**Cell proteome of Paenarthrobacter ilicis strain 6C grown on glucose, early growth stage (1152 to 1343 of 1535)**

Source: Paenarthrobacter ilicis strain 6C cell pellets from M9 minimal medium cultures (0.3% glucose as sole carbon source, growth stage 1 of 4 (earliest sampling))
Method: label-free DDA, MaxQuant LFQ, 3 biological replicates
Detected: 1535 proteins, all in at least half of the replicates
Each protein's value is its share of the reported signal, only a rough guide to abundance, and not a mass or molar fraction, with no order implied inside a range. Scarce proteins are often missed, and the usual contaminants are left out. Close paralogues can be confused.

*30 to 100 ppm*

| id | description |
| --- | --- |
| chromosome_prot_GMCHHGAN_000050_47[locus | LysR family substrate-binding domain-containing protein |
| chromosome_prot_GMCHHGAN_000107_104[locu | zinc-dependent metalloprotease |
| chromosome_prot_GMCHHGAN_000173_163[locu | urease subunit beta |
| chromosome_prot_GMCHHGAN_000186_176[locu | aldo/keto reductase |
| chromosome_prot_GMCHHGAN_000251_241[locu | hypothetical protein |
| chromosome_prot_GMCHHGAN_000252_242[locu | nucleotidyl transferase AbiEii/AbiGii toxin family protein |
| chromosome_prot_GMCHHGAN_000298_288[locu | MarR family winged helix-turn-helix transcriptional regulator |
| chromosome_prot_GMCHHGAN_000356_346[locu | SDR family oxidoreductase |
| chromosome_prot_GMCHHGAN_000361_351[locu | urocanate hydratase |
| chromosome_prot_GMCHHGAN_000409_396[locu | hypothetical protein |
| chromosome_prot_GMCHHGAN_000453_440[locu | MerR family transcriptional regulator |
| chromosome_prot_GMCHHGAN_000564_551[locu | DNA polymerase III subunit gamma and tau |
| chromosome_prot_GMCHHGAN_000582_567[locu | alpha-N-arabinofuranosidase |
| chromosome_prot_GMCHHGAN_000633_618[locu | DUF1684 domain-containing protein |
| chromosome_prot_GMCHHGAN_000680_664[locu | histidine phosphatase family protein |
| chromosome_prot_GMCHHGAN_000686_670[locu | ABC transporter ATP-binding protein |
| chromosome_prot_GMCHHGAN_000690_674[locu | dihydrodipicolinate synthase family protein |
| chromosome_prot_GMCHHGAN_000723_703[locu | alpha/beta hydrolase |
| chromosome_prot_GMCHHGAN_000766_743[locu | DUF4032 domain-containing protein |
| chromosome_prot_GMCHHGAN_000767_744[locu | beta-N-acetylhexosaminidase |
| chromosome_prot_GMCHHGAN_000781_757[locu | glucose 1-dehydrogenase |
| chromosome_prot_GMCHHGAN_000826_802[locu | flagellar hook protein FlgE |
| chromosome_prot_GMCHHGAN_000829_805[locu | flagellar FlbD family protein |
| chromosome_prot_GMCHHGAN_000866_842[locu | RNase H family protein |
| chromosome_prot_GMCHHGAN_001090_1064[loc | ABC transporter ATP-binding protein |
| chromosome_prot_GMCHHGAN_001125_1099[loc | glycosyltransferase family 2 protein |
| chromosome_prot_GMCHHGAN_001148_1122[loc | ABC-F family ATP-binding cassette domain-containing protein |
| chromosome_prot_GMCHHGAN_001186_1159[loc | DUF1349 domain-containing protein |
| chromosome_prot_GMCHHGAN_001204_1177[loc | dicarboxylate/amino acid:cation symporter |
| chromosome_prot_GMCHHGAN_001264_1237[loc | alpha/beta hydrolase |
| chromosome_prot_GMCHHGAN_001318_1288[loc | CoA transferase subunit A |
| chromosome_prot_GMCHHGAN_001319_1289[loc | CoA transferase subunit B |
| chromosome_prot_GMCHHGAN_001349_1319[loc | pyridoxal phosphate-dependent aminotransferase |
| chromosome_prot_GMCHHGAN_001410_1380[loc | serine protease |
| chromosome_prot_GMCHHGAN_001436_1403[loc | TlyA family RNA methyltransferase |
| chromosome_prot_GMCHHGAN_001465_1431[loc | bifunctional nuclease family protein |
| chromosome_prot_GMCHHGAN_001487_1453[loc | peptidoglycan D,D-transpeptidase FtsI family protein |
| chromosome_prot_GMCHHGAN_001595_1560[loc | alkaline phosphatase family protein |
| chromosome_prot_GMCHHGAN_001605_1570[loc | TrkA family potassium uptake protein |
| chromosome_prot_GMCHHGAN_001652_1610[loc | TIGR03085 family metal-binding protein |
| chromosome_prot_GMCHHGAN_001696_1653[loc | glycoside hydrolase family 43 protein |
| chromosome_prot_GMCHHGAN_001722_1679[loc | N-acetyltransferase family protein |
| chromosome_prot_GMCHHGAN_001810_1767[loc | N-acetylglucosamine kinase |
| chromosome_prot_GMCHHGAN_001828_1785[loc | GNAT family N-acetyltransferase |
| chromosome_prot_GMCHHGAN_001894_1851[loc | biotin/lipoate A/B protein ligase family protein |
| chromosome_prot_GMCHHGAN_001899_1856[loc | transglutaminase N-terminal domain-containing protein |
| chromosome_prot_GMCHHGAN_002068_2024[loc | hypothetical protein |
| chromosome_prot_GMCHHGAN_002235_2181[loc | response regulator |
| chromosome_prot_GMCHHGAN_002257_2200[loc | LLM class flavin-dependent oxidoreductase |
| chromosome_prot_GMCHHGAN_002265_2208[loc | cysteine desulfurase family protein |
| chromosome_prot_GMCHHGAN_002353_2295[loc | protealysin inhibitor emfourin |
| chromosome_prot_GMCHHGAN_002359_2301[loc | sulfurtransferase |
| chromosome_prot_GMCHHGAN_002360_2302[loc | PLP-dependent cysteine synthase family protein |
| chromosome_prot_GMCHHGAN_002518_2457[loc | RNB domain-containing ribonuclease |
| chromosome_prot_GMCHHGAN_002526_2465[loc | DUF1003 domain-containing protein |
| chromosome_prot_GMCHHGAN_002570_2509[loc | pyridoxal phosphate-dependent aminotransferase |
| chromosome_prot_GMCHHGAN_002584_2523[loc | Lrp/AsnC family transcriptional regulator |
| chromosome_prot_GMCHHGAN_002592_2531[loc | universal stress protein |
| chromosome_prot_GMCHHGAN_002758_2694[loc | CU044_2847 family protein |
| chromosome_prot_GMCHHGAN_002771_2705[loc | Tat pathway signal protein |
| chromosome_prot_GMCHHGAN_002840_2773[loc | isochorismate synthase MenF |
| chromosome_prot_GMCHHGAN_002895_2828[loc | polysaccharide biosynthesis tyrosine autokinase |
| chromosome_prot_GMCHHGAN_002922_2855[loc | enoyl-CoA hydratase/isomerase family protein |
| chromosome_prot_GMCHHGAN_002923_2856[loc | acetyl-CoA C-acyltransferase |
| chromosome_prot_GMCHHGAN_002924_2857[loc | pentapeptide repeat-containing protein |
| chromosome_prot_GMCHHGAN_002930_2863[loc | Nramp family divalent metal transporter |
| chromosome_prot_GMCHHGAN_002963_2896[loc | ABC transporter substrate-binding protein |
| chromosome_prot_GMCHHGAN_003030_2962[loc | asparaginase |
| chromosome_prot_GMCHHGAN_003056_2988[loc | DinB family protein |
| chromosome_prot_GMCHHGAN_003181_3113[loc | DEAD/DEAH box helicase |
| chromosome_prot_GMCHHGAN_003242_3174[loc | TetR/AcrR family transcriptional regulator |
| chromosome_prot_GMCHHGAN_003245_3177[loc | prephenate dehydratase |
| chromosome_prot_GMCHHGAN_003247_3179[loc | MarR family winged helix-turn-helix transcriptional regulator |
| chromosome_prot_GMCHHGAN_003293_3225[loc | NUDIX domain-containing protein |
| chromosome_prot_GMCHHGAN_003341_3272[loc | ABC transporter substrate-binding protein |
| chromosome_prot_GMCHHGAN_003419_3344[loc | serine hydrolase domain-containing protein |
| chromosome_prot_GMCHHGAN_003444_3369[loc | FG-GAP repeat domain-containing protein |
| chromosome_prot_GMCHHGAN_003470_3395[loc | ATP-dependent DNA ligase |
| chromosome_prot_GMCHHGAN_003475_3400[loc | hypothetical protein |
| chromosome_prot_GMCHHGAN_003478_3403[loc | dipeptide ABC transporter ATP-binding protein |
| chromosome_prot_GMCHHGAN_003591_3516[loc | cupin domain-containing protein |
| chromosome_prot_GMCHHGAN_003606_3531[loc | IclR family transcriptional regulator |
| chromosome_prot_GMCHHGAN_003726_3650[loc | ABC transporter permease subunit |
| clpS | ATP-dependent Clp protease adapter ClpS |
| cysS | cysteine--tRNA ligase |
| epsC | serine O-acetyltransferase EpsC |
| fmt | methionyl-tRNA formyltransferase |
| glgX | glycogen debranching protein GlgX |
| mobF | MobF family relaxase |
| pafA | Pup--protein ligase |
| panC | pantoate--beta-alanine ligase |
| pPANIL_6C_prot_GMCHHGAN_003758_3682[locu | AAA family ATPase |
| pPANIL_6C_prot_GMCHHGAN_003778_3702[locu | hypothetical protein |
| pPANIL_6C_prot_GMCHHGAN_003839_3763[locu | LacI family DNA-binding transcriptional regulator |
| pucL | factor-independent urate hydroxylase |
| ruvA | Holliday junction branch migration protein RuvA |
| treZ | malto-oligosyltrehalose trehalohydrolase |
| ureC | urease subunit alpha |
| zapE | cell division protein ZapE |

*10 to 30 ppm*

| id | protein name |
| --- | --- |
| araA | L-arabinose isomerase |
| chromosome_prot_GMCHHGAN_000031_29[locus | protein phosphatase 2C domain-containing protein |
| chromosome_prot_GMCHHGAN_000064_61[locus | SDR family oxidoreductase |
| chromosome_prot_GMCHHGAN_000139_130[locu | alpha/beta fold hydrolase |
| chromosome_prot_GMCHHGAN_000140_131[locu | amino-acid N-acetyltransferase |
| chromosome_prot_GMCHHGAN_000221_211[locu | GNAT family N-acetyltransferase |
| chromosome_prot_GMCHHGAN_000332_322[locu | DUF445 domain-containing protein |
| chromosome_prot_GMCHHGAN_000359_349[locu | ALF repeat-containing protein |
| chromosome_prot_GMCHHGAN_000438_425[locu | enoyl-CoA hydratase/isomerase family protein |
| chromosome_prot_GMCHHGAN_000464_451[locu | sugar phosphate isomerase/epimerase family protein |
| chromosome_prot_GMCHHGAN_000497_484[locu | ABC transporter substrate-binding protein |
| chromosome_prot_GMCHHGAN_000573_558[locu | stealth family protein |
| chromosome_prot_GMCHHGAN_000607_592[locu | Gfo/Idh/MocA family protein |
| chromosome_prot_GMCHHGAN_000621_606[locu | SRPBCC domain-containing protein |
| chromosome_prot_GMCHHGAN_000678_662[locu | response regulator transcription factor |
| chromosome_prot_GMCHHGAN_000685_669[locu | YhgE/Pip family protein |
| chromosome_prot_GMCHHGAN_000712_693[locu | carbon starvation CstA family protein |
| chromosome_prot_GMCHHGAN_000722_702[locu | Lrp/AsnC family transcriptional regulator |
| chromosome_prot_GMCHHGAN_000732_712[locu | winged helix-turn-helix domain-containing protein |
| chromosome_prot_GMCHHGAN_000743_723[locu | barstar family protein |
| chromosome_prot_GMCHHGAN_000754_731[locu | glycoside hydrolase family 13 protein |
| chromosome_prot_GMCHHGAN_000765_742[locu | GntR family transcriptional regulator |
| chromosome_prot_GMCHHGAN_000857_833[locu | lipid II:glycine glycyltransferase FemX |
| chromosome_prot_GMCHHGAN_000936_911[locu | thiamine pyrophosphate-binding protein |
| chromosome_prot_GMCHHGAN_000940_915[locu | ABC transporter ATP-binding protein |
| chromosome_prot_GMCHHGAN_000942_917[locu | copper homeostasis protein CutC |
| chromosome_prot_GMCHHGAN_000944_919[locu | McrB family protein |
| chromosome_prot_GMCHHGAN_000969_944[locu | Tex family protein |
| chromosome_prot_GMCHHGAN_000978_953[locu | hypothetical protein |
| chromosome_prot_GMCHHGAN_001009_984[locu | FG-GAP-like repeat-containing protein |
| chromosome_prot_GMCHHGAN_001051_1026[loc | hypothetical protein |
| chromosome_prot_GMCHHGAN_001072_1047[loc | ABC transporter permease |
| chromosome_prot_GMCHHGAN_001097_1071[loc | aldose 1-epimerase family protein |
| chromosome_prot_GMCHHGAN_001119_1093[loc | LCP family protein |
| chromosome_prot_GMCHHGAN_001147_1121[loc | 4-(cytidine 5-diphospho)-2-C-methyl-D-erythritol kinase |
| chromosome_prot_GMCHHGAN_001217_1190[loc | RDD family protein |
| chromosome_prot_GMCHHGAN_001219_1192[loc | hypothetical protein |
| chromosome_prot_GMCHHGAN_001251_1224[loc | SIS domain-containing protein |
| chromosome_prot_GMCHHGAN_001320_1290[loc | MaoC family dehydratase |
| chromosome_prot_GMCHHGAN_001322_1292[loc | Gfo/Idh/MocA family protein |
| chromosome_prot_GMCHHGAN_001400_1370[loc | TrmH family RNA methyltransferase |
| chromosome_prot_GMCHHGAN_001479_1445[loc | polyprenyl synthetase family protein |
| chromosome_prot_GMCHHGAN_001563_1528[loc | helix-turn-helix domain-containing protein |
| chromosome_prot_GMCHHGAN_001583_1548[loc | type IIA DNA topoisomerase subunit B |
| chromosome_prot_GMCHHGAN_001599_1564[loc | DUF3093 domain-containing protein |
| chromosome_prot_GMCHHGAN_001779_1736[loc | 3-oxoacyl-ACP synthase III |
| chromosome_prot_GMCHHGAN_001791_1748[loc | pyruvate dehydrogenase |
| chromosome_prot_GMCHHGAN_001845_1802[loc | lysophospholipid acyltransferase family protein |
| chromosome_prot_GMCHHGAN_001906_1863[loc | 3-oxoacyl-ACP reductase |
| chromosome_prot_GMCHHGAN_001910_1866[loc | acyl-CoA dehydrogenase family protein |
| chromosome_prot_GMCHHGAN_002331_2274[loc | glycosyltransferase |
| chromosome_prot_GMCHHGAN_002412_2353[loc | sensor histidine kinase |
| chromosome_prot_GMCHHGAN_002556_2495[loc | histidine phosphatase family protein |
| chromosome_prot_GMCHHGAN_002574_2513[loc | ABC transporter ATP-binding protein |
| chromosome_prot_GMCHHGAN_002714_2651[loc | folate-binding protein YgfZ |
| chromosome_prot_GMCHHGAN_002761_2697[loc | hypothetical protein |
| chromosome_prot_GMCHHGAN_002838_2771[loc | geranylgeranyl reductase family protein |
| chromosome_prot_GMCHHGAN_002842_2775[loc | amino acid ABC transporter permease |
| chromosome_prot_GMCHHGAN_002874_2807[loc | FkbM family methyltransferase |
| chromosome_prot_GMCHHGAN_002921_2854[loc | 3-hydroxyacyl-CoA dehydrogenase family protein |
| chromosome_prot_GMCHHGAN_002939_2872[loc | cytochrome c biogenesis protein ResB |
| chromosome_prot_GMCHHGAN_002991_2924[loc | rhodanese-related sulfurtransferase |
| chromosome_prot_GMCHHGAN_003006_2939[loc | DeoR/GlpR family DNA-binding transcription regulator |
| chromosome_prot_GMCHHGAN_003034_2966[loc | aspartate/glutamate racemase family protein |
| chromosome_prot_GMCHHGAN_003145_3077[loc | PP2C family protein-serine/threonine phosphatase |
| chromosome_prot_GMCHHGAN_003213_3145[loc | ABC transporter substrate-binding protein |
| chromosome_prot_GMCHHGAN_003317_3248[loc | dihydrodipicolinate synthase family protein |
| chromosome_prot_GMCHHGAN_003318_3249[loc | sugar phosphate isomerase/epimerase family protein |
| chromosome_prot_GMCHHGAN_003347_3278[loc | GNAT family N-acetyltransferase |
| chromosome_prot_GMCHHGAN_003388_3313[loc | ATP-binding protein |
| chromosome_prot_GMCHHGAN_003390_3315[loc | DUF3375 family protein |
| chromosome_prot_GMCHHGAN_003393_3318[loc | YchJ family protein |
| chromosome_prot_GMCHHGAN_003406_3331[loc | amino acid permease |
| chromosome_prot_GMCHHGAN_003455_3380[loc | MarR family winged helix-turn-helix transcriptional regulator |
| chromosome_prot_GMCHHGAN_003507_3432[loc | LysR substrate-binding domain-containing protein |
| chromosome_prot_GMCHHGAN_003518_3443[loc | fumarylacetoacetate hydrolase family protein |
| chromosome_prot_GMCHHGAN_003537_3462[loc | GAF domain-containing sensor histidine kinase |
| chvE | multiple monosaccharide ABC transporter substrate-binding protein |
| disA | DNA integrity scanning diadenylate cyclase DisA |
| ftsE | cell division ATP-binding protein FtsE |
| iolD | 3D-(3,5/4)-trihydroxycyclohexane-1,2-dione acylhydrolase (decyclizing) |
| ligA | NAD-dependent DNA ligase LigA |
| mfd | transcription-repair coupling factor |
| miaB | tRNA (N6-isopentenyl adenosine(37)-C2)-methylthiotransferase MiaB |
| murG | undecaprenyldiphospho-muramoylpentapeptide beta-N-acetylglucosaminyltransferase |
| murI | glutamate racemase |
| phoU | phosphate signaling complex protein PhoU |
| pPANIL_6C_prot_GMCHHGAN_003789_3713[locu | metalloregulator ArsR/SmtB family transcription factor |
| pPANIL_6C_prot_GMCHHGAN_003791_3715[locu | metalloregulator ArsR/SmtB family transcription factor |
| pPANIL_6C_prot_GMCHHGAN_003819_3743[locu | hypothetical protein |
| pstS | phosphate ABC transporter substrate-binding protein PstS |
| trmB | tRNA (guanosine(46)-N7)-methyltransferase TrmB |
| uvrA | excinuclease ABC subunit UvrA |